IGSF8 – Immunoglobulin superfamily member 8 in Bos taurus [F1MTR4]

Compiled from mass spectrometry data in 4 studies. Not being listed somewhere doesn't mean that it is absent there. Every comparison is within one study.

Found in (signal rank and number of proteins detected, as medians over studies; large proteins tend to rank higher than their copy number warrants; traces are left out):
- cerebral cortex — no. 450 of 1200 (1 study)
- arcuate nucleus — no. 1100 of 4300 (1 study)
- myoblasts — no. 3200 of 4800 (1 study)

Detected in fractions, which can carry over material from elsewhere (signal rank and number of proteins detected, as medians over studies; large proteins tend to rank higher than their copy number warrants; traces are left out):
- rod outer segments, membranes — no. 290 of 2900 (1 study)